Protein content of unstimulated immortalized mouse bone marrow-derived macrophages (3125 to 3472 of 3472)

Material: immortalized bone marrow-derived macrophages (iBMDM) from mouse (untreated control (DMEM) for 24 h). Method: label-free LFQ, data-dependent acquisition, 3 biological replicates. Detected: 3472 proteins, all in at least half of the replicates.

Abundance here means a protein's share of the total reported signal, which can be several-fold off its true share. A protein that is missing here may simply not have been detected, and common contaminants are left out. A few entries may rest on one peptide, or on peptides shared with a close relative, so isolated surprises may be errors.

Far1 [Q922J9]: 11 ppm; Enoph1 [Q8BGB7]: 11 ppm; Ppp2ca [P63330]: 11 ppm; Dbt [P53395]: 11 ppm; Txlna [Q6PAM1]: 11 ppm; Uncharacterized protein CXorf38 homolog (Q8C5K5): 11 ppm; Fcf1 [Q9CTH6]: 11 ppm; Tut1 [Q8R3F9]: 11 ppm.
Pdcd6 [P12815]: 11 ppm; Wdr3 [Q8BHB4]: 11 ppm; C1qa [P98086]: 11 ppm; Babam2 [Q8K3W0]: 11 ppm; Fahd2a [Q3TC72]: 11 ppm; Slc25a10 [Q9QZD8]: 11 ppm; Hspa2 [P17156]: 11 ppm; Nek9 [Q8K1R7]: 11 ppm.
Dpcd [Q8BPA8]: 11 ppm; Gabpa [Q00422]: 11 ppm; Gsk3a [Q2NL51]: 11 ppm; Eml3 [Q8VC03]: 11 ppm; Cacul1 [Q8R0X2]: 11 ppm; Mrpl52 [Q9D0Y8]: 10 ppm; Washc3 [Q9CR27]: 10 ppm; Ashwin (Q922M7): 10 ppm.
Pacs1 [Q8K212]: 10 ppm; Tuba4a [P68368]: 10 ppm; Uba7 [Q9DBK7]: 10 ppm; Ifih1 [Q8R5F7]: 10 ppm; Actr5 [Q80US4]: 10 ppm; Zw10 [O54692]: 10 ppm; Actr1b [Q8R5C5]: 10 ppm; Dtd1 [Q9DD18]: 10 ppm.
Sephs2 [P97364]: 10 ppm; Lias [Q99M04]: 10 ppm; Tdrd7 [Q8K1H1]: 10 ppm; Wdr13 [Q91V09]: 10 ppm; Igsf6 [P0C6B7]: 10 ppm; Slc12a9 [Q99MR3]: 10 ppm; Pctp [P53808]: 10 ppm; Bckdha [P50136]: 10 ppm.
Ap1g1 [P22892]: 10 ppm; Crlf2 [Q8CII9]: 10 ppm; Fsaf1 [Q8CIL4]: 10 ppm; Glrx2 [Q923X4]: 10 ppm; Ankle2 [Q6P1H6]: 9.9 ppm; Rock1 [P70335]: 9.9 ppm; Atg16l1 [Q8C0J2]: 9.9 ppm; Nip7 [Q9CXK8]: 9.9 ppm.
Maged2 [Q9ER67]: 9.9 ppm; Armc6 [Q8BNU0]: 9.9 ppm; Pdk1 [Q8BFP9]: 9.8 ppm; Uchl5 [Q9WUP7]: 9.8 ppm; Cox7a2l [Q61387]: 9.8 ppm; Kctd17 [E0CYQ0]: 9.7 ppm; Zc3h14 [Q8BJ05]: 9.7 ppm; Pdcd2l [Q8C5N5]: 9.7 ppm.
Fahd1 [Q8R0F8]: 9.7 ppm; Atf7ip [Q7TT18]: 9.7 ppm; Urod [P70697]: 9.7 ppm; Isg20l2 [Q3U1G5]: 9.7 ppm; Rbm34 [Q8C5L7]: 9.6 ppm; Stk38 [Q91VJ4]: 9.6 ppm; Rasa3 [Q60790]: 9.5 ppm; Nol11 [Q8BJW5]: 9.5 ppm.
Hspa14 [Q99M31]: 9.4 ppm; Ino80c [Q8BHA0]: 9.4 ppm; Akap8l [Q9R0L7]: 9.4 ppm; Osbpl11 [Q8CI95]: 9.3 ppm; Mogs [Q80UM7]: 9.3 ppm; Pcyox1 [Q9CQF9]: 9.3 ppm; Gkap1 [Q9JMB0]: 9.3 ppm; Mbd1 [Q9Z2E2]: 9.3 ppm.
Prim1 [P20664]: 9.3 ppm; Zfa [P23607]: 9.2 ppm; Aaas [P58742]: 9.2 ppm; Diablo [Q9JIQ3]: 9.2 ppm; Uba3 [Q8C878]: 9.2 ppm; Hpgds [Q9JHF7]: 9.1 ppm; Nrbf2 [Q8VCQ3]: 9.1 ppm; Vrk2 [Q8BN21]: 9.1 ppm.
Dtd2 [Q8BHA3]: 9.1 ppm; Hmg20a [Q9DC33]: 9.1 ppm; Pold3 [Q9EQ28]: 9.1 ppm; Tnfaip2 [Q61333]: 9 ppm; Pola1 [P33609]: 9 ppm; Pisd [Q8BSF4]: 9 ppm; R3hdm1 [E9Q9Q2]: 9 ppm; Gnpnat1 [Q9JK38]: 8.9 ppm.
Rai14 [Q9EP71]: 8.9 ppm; Galm [Q8K157]: 8.9 ppm; Gfm2 [Q8R2Q4]: 8.9 ppm; Dcps [Q9DAR7]: 8.8 ppm; Unc45a [Q99KD5]: 8.8 ppm; Lrrc40 [Q9CRC8]: 8.8 ppm; Smyd3 [Q9CWR2]: 8.7 ppm; Alad [P10518]: 8.7 ppm.
Cdkn2b [P55271]: 8.7 ppm; Vps45 [P97390]: 8.7 ppm; Tmf1 [B9EKI3]: 8.6 ppm; Tlr3 [Q99MB1]: 8.6 ppm; Setd7 [Q8VHL1]: 8.6 ppm; Tars2 [Q3UQ84]: 8.6 ppm; Lrrc20 [Q8CI70]: 8.5 ppm; Flot1 [O08917]: 8.5 ppm.
Isoc2b [Q9DCC7]: 8.5 ppm; Ncaph [Q8C156]: 8.3 ppm; Pvr [Q8K094]: 8.3 ppm; Fam98c [E9PYD1]: 8.2 ppm; Opa1 [P58281]: 8.2 ppm; Itm2b [O89051]: 8.2 ppm; Prpsap2 [Q8R574]: 8.2 ppm; Ppfibp1 [Q8C8U0]: 8.2 ppm.
Champ1 [Q8K327]: 8.2 ppm; Trappc8 [A0A286YCX6]: 8.1 ppm; Ddx3y [Q62095]: 8.1 ppm; Polr1f [Q78WZ7]: 8.1 ppm; Suz12 [Q80U70]: 8 ppm; Zmynd8 [A2A484]: 8 ppm; Sfswap [Q3USH5]: 8 ppm; Wdr77 [Q99J09]: 8 ppm.
Casp9 [Q8C3Q9]: 8 ppm; Fmr1 [P35922]: 8 ppm; Dlg1 [Q811D0]: 8 ppm; Pkp4 [Q68FH0]: 7.9 ppm; Ilvbl [Q8BU33]: 7.8 ppm; Thoc3 [Q8VE80]: 7.8 ppm; Mroh1 [E0CZ22]: 7.8 ppm; Hsdl2 [Q2TPA8]: 7.7 ppm.
Lrrc58 [Q3UGP9]: 7.7 ppm; Sirt7 [Q8BKJ9]: 7.7 ppm; Tnpo1 [Q8BFY9]: 7.7 ppm; Mrps18a [Q99N85]: 7.7 ppm; Glmn [Q8BZM1]: 7.7 ppm; Ctsh [P49935]: 7.7 ppm; Lrrc57 [Q9D1G5]: 7.6 ppm; Rab11fip1 [Q9D620]: 7.6 ppm.
Alkbh7 [Q9D6Z0]: 7.6 ppm; Npepl1 [Q6NSR8]: 7.6 ppm; Mettl1 [Q9Z120]: 7.5 ppm; Rnaseh2c [Q9CQ18]: 7.5 ppm; Ankzf1 [Q80UU1]: 7.5 ppm; Prpsap1 [Q9D0M1]: 7.5 ppm; Nup88 [Q8CEC0]: 7.5 ppm; Birc5 [O70201]: 7.5 ppm.
Vps41 [Q5KU39]: 7.4 ppm; Arih1 [Q9Z1K5]: 7.4 ppm; Ehmt2 [Q9Z148]: 7.4 ppm; Slc25a22 [Q9D6M3]: 7.4 ppm; Uqcr11 [Q9CPX8]: 7.4 ppm; Tank [P70347]: 7.4 ppm; Ctnnbl1 [Q9CWL8]: 7.4 ppm; Rap1gds1 [E9Q912]: 7.4 ppm.
Dock10 [Q8BZN6]: 7.3 ppm; Utp4 [Q8R2N2]: 7.3 ppm; Stx5 [Q8K1E0]: 7.3 ppm; Naa40 [Q8VE10]: 7.3 ppm; Cyb5r1 [Q9DB73]: 7.2 ppm; Gcc2 [Q8CHG3]: 7.2 ppm; Syn1 [O88935]: 7.2 ppm; Eif2d [Q61211]: 7.2 ppm.
Fndc3a [Q8BX90]: 7.1 ppm; Cops9 [Q3U898]: 7.1 ppm; Txnip [Q8BG60]: 7.1 ppm; Mov10 [P23249]: 7 ppm; Ash2l [Q91X20]: 7 ppm; Aven [Q9D9K3]: 6.9 ppm; Tmed9 [Q99KF1]: 6.9 ppm; Nae1 [Q8VBW6]: 6.9 ppm.
Nipsnap2 [O55126]: 6.9 ppm; Dnajc10 [Q9DC23]: 6.8 ppm; Abhd5 [Q9DBL9]: 6.8 ppm; Psmd14 [O35593]: 6.8 ppm; Ddx10 [Q80Y44]: 6.8 ppm; Ptges2 [Q8BWM0]: 6.8 ppm; Eif4e2 [Q8BMB3]: 6.7 ppm; Trmt5 [Q9D0C4]: 6.7 ppm.
Slc27a4 [Q91VE0]: 6.7 ppm; Vps16 [Q920Q4]: 6.7 ppm; Snx15 [Q91WE1]: 6.6 ppm; Magoh [P61327]: 6.6 ppm; Pc [Q05920]: 6.5 ppm; Ovca2 [Q9D7E3]: 6.5 ppm; Znrf1 [Q91V17]: 6.5 ppm; Zbtb21 [E9Q444]: 6.5 ppm.
Rufy3 [Q9D394]: 6.4 ppm; Lhpp [Q9D7I5]: 6.4 ppm; Fhod1 [Q6P9Q4]: 6.4 ppm; Gigyf1 [Q99MR1]: 6.4 ppm; Noc4l [Q8BHY2]: 6.4 ppm; Ptpre [P49446]: 6.3 ppm; Stk17b [Q8BG48]: 6.3 ppm; Dst [Q91ZU6]: 6.3 ppm.
Nup188 [Q6ZQH8]: 6.3 ppm; Mrpl10 [Q3TBW2]: 6.2 ppm; Rrm1 [P07742]: 6.1 ppm; Il1rn [P25085]: 6.1 ppm; Ccnb1 [P24860]: 6.1 ppm; Gna13 [P27601]: 6 ppm; Sun2 [Q8BJS4]: 6 ppm; Rabggta [Q9JHK4]: 5.9 ppm.
Ngdn [Q9DB96]: 5.9 ppm; Gpalpp1 [Q69ZC8]: 5.9 ppm; Csnk2a1 [Q60737]: 5.9 ppm; Tk1 [P04184]: 5.8 ppm; Nrp2 [O35375]: 5.8 ppm; Sec24b [Q80ZX0]: 5.8 ppm; Nup205 [A0A0J9YUD5]: 5.8 ppm; Cops3 [O88543]: 5.7 ppm.
Erbin [Q80TH2]: 5.7 ppm; Snx29 [Q9D3S3]: 5.7 ppm; Rassf5 [Q5EBH1]: 5.6 ppm; Dnajb7 [Q9QYI8]: 5.6 ppm; Minpp1 [Q9Z2L6]: 5.6 ppm; Secisbp2l [Q6A098]: 5.6 ppm; Ndufa9 [Q9DC69]: 5.5 ppm; Mrpl49 [Q9CQ40]: 5.5 ppm.
S100a1 [P56565]: 5.5 ppm; Hps6 [Q8BLY7]: 5.4 ppm; Morc2a [Q69ZX6]: 5.4 ppm; Prpf18 [Q8BM39]: 5.4 ppm; Snap47 [Q8R570]: 5.4 ppm; Pold1 [P52431]: 5.4 ppm; Sidt2 [Q8CIF6]: 5.4 ppm; B4galnt1 [Q09200]: 5.4 ppm.
Tia1 [P52912]: 5.4 ppm; Rmdn3 [Q3UJU9]: 5.3 ppm; Marf1 [Q8BJ34]: 5.3 ppm; Flcn [Q8QZS3]: 5.3 ppm; Kti12 [Q9D1R2]: 5.3 ppm; Heatr3 [Q8BQM4]: 5.2 ppm; Srbd1 [Q497V5]: 5.2 ppm; Yars2 [Q8BYL4]: 5.1 ppm.
Rpp30 [O88796]: 5.1 ppm; Oga [Q9EQQ9]: 5.1 ppm; Mapkap1 [Q8BKH7]: 5.1 ppm; Trnt1 [Q8K1J6]: 5.1 ppm; Zc3h7a [E9PWW6]: 5 ppm; Trp53rka [Q5U452]: 5 ppm; Ikbkb [O88351]: 5 ppm; Dgkz [Q80UP3]: 5 ppm.
Nes [Q6P5H2]: 5 ppm; Ldah [Q8BVA5]: 5 ppm; Dusp23 [Q6NT99]: 4.9 ppm; Vhl [P40338]: 4.9 ppm; Nab2 [Q61127]: 4.9 ppm; Nubpl [Q9CWD8]: 4.9 ppm; Arhgap22 [Q8BL80]: 4.9 ppm; Eif2b3 [B1AUN2]: 4.9 ppm.
Pik3r1 [P26450]: 4.9 ppm; Nsmce2 [Q91VT1]: 4.8 ppm; Ccdc117 [Q6PB51]: 4.8 ppm; Thoc2 [B1AZI6]: 4.8 ppm; Abcd1 [P48410]: 4.8 ppm; Bzw2 [Q91VK1]: 4.7 ppm; Haus5 [Q9D786]: 4.7 ppm; Armc8 [Q9DBR3]: 4.6 ppm.
Ncor1 [Q60974]: 4.6 ppm; Trmt1 [Q3TX08]: 4.6 ppm; Ramac [Q9CQY2]: 4.6 ppm; Usp7 [Q6A4J8]: 4.5 ppm; Mrps30 [Q9D0G0]: 4.4 ppm; Scyl1 [Q9EQC5]: 4.4 ppm; Sec11a [Q9R0P6]: 4.4 ppm; Iqsec1 [Q8R0S2]: 4.4 ppm.
Mnt [O08789]: 4.4 ppm; Wdr75 [Q3U821]: 4.4 ppm; Smpd4 [Q6ZPR5]: 4.3 ppm; Bsdc1 [Q80Y55]: 4.3 ppm; Ociad2 [Q9D8W7]: 4.2 ppm; Rps6ka4 [Q9Z2B9]: 4.2 ppm; Ubl7 [Q91W67]: 4.1 ppm; Xpnpep3 [B7ZMP1]: 4 ppm.
Srek1 [Q8BZX4]: 4 ppm; Sestd1 [Q80UK0]: 3.9 ppm; Trio [Q0KL02]: 3.9 ppm; Irf2 [P23906]: 3.9 ppm; Dohh [Q99LN9]: 3.8 ppm; D17h6s53e [Q9Z1R4]: 3.7 ppm; Hgh1 [Q8C3I8]: 3.7 ppm; Ppp3cb [P48453]: 3.7 ppm.
Gpatch8 [A2A6A1]: 3.6 ppm; Cpsf1 [Q9EPU4]: 3.5 ppm; Hectd3 [Q3U487]: 3.5 ppm; Trappc6b [Q9D289]: 3.5 ppm; Snx7 [Q9CY18]: 3.5 ppm; Tab1 [Q8CF89]: 3.4 ppm; Crtc1 [Q68ED7]: 3.4 ppm; Usp39 [Q3TIX9]: 3.4 ppm.
Nenf [Q9CQ45]: 3.4 ppm; Mzt2 [Q9CQ25]: 3.3 ppm; Pmf1 [Q9CPV5]: 3.3 ppm; Polr2j [O08740]: 3.3 ppm; Naf1 [Q3UMQ8]: 3.3 ppm; Dnajc17 [Q91WT4]: 3.2 ppm; Tubgcp2 [Q921G8]: 3.2 ppm; Nudt7 [Q99P30]: 3.2 ppm.
Pih1d1 [Q9CQJ2]: 3.2 ppm; Lonp2 [Q9DBN5]: 3.2 ppm; Ddx50 [Q99MJ9]: 3.1 ppm; Dusp12 [Q9D0T2]: 3.1 ppm; Iigp1 [Q9QZ85]: 3 ppm; Ctbp1 [O88712]: 3 ppm; Tlr2 [Q9QUN7]: 2.9 ppm; Cul5 [Q9D5V5]: 2.9 ppm.
Aldh16a1 [Q571I9]: 2.9 ppm; Ccdc127 [Q3TC33]: 2.8 ppm; Smc6 [Q924W5]: 2.7 ppm; Sgsh [Q9EQ08]: 2.7 ppm; Fam91a1 [Q3UVG3]: 2.7 ppm; Cdan1 [Q8CC12]: 2.7 ppm; Tab2 [Q99K90]: 2.6 ppm; Stx17 [Q9D0I4]: 2.6 ppm.
Ptpmt1 [Q66GT5]: 2.6 ppm; Crbn [Q8C7D2]: 2.6 ppm; Dpp9 [Q8BVG4]: 2.5 ppm; Mcrip2 [Q9CQB2]: 2.5 ppm; Trim65 [Q8BFW4]: 2.4 ppm; Tbc1d1 [Q60949]: 2.4 ppm; Afg2b [A0A7N9VSG0]: 2.2 ppm; Arap3 [Q8R5G7]: 2.2 ppm.
Cdk2ap1 [O35207]: 2.1 ppm; Mepce [Q8K3A9]: 2.1 ppm; Cpsf7 [Q8BTV2]: 2 ppm; Wdr81 [Q5ND34]: 1.9 ppm; Gemin2 [Q9CQQ4]: 1.9 ppm; Katna1 [Q9WV86]: 1.9 ppm; Dync1li2 [Q6PDL0]: 1.9 ppm; Vcpkmt [Q8C436]: 1.8 ppm.
Cemip2 [Q5FWI3]: 1.8 ppm; Bloc1s2 [Q9CWG9]: 1.7 ppm; Kif16b [B1AVY7]: 1.7 ppm; Angel2 [Q8K1C0]: 1.7 ppm; Polr3a [B2RXC6]: 1.7 ppm; Cog7 [Q3UM29]: 1.6 ppm; Arl1 [P61211]: 1.5 ppm; Tgtp1 [Q62293]: 1.5 ppm.
Wdr7 [Q920I9]: 1.5 ppm; Sowahc [Q8C0J6]: 1.4 ppm; Cpox [P36552]: 1.3 ppm; Nudt16 [Q6P3D0]: 1.3 ppm; Tep1 [P97499]: 1.3 ppm; Mrm3 [Q5ND52]: 1.3 ppm; Traf3ip3 [Q8C0G2]: 1.3 ppm; Gga2 [Q6P5E6]: 1.3 ppm.
Commd4 [Q9CQ02]: 1.3 ppm; Mtif3 [Q9CZD5]: 1.2 ppm; Ubxn2a [Q99KJ0]: 1.2 ppm; Arl2 [Q9D0J4]: 1.1 ppm.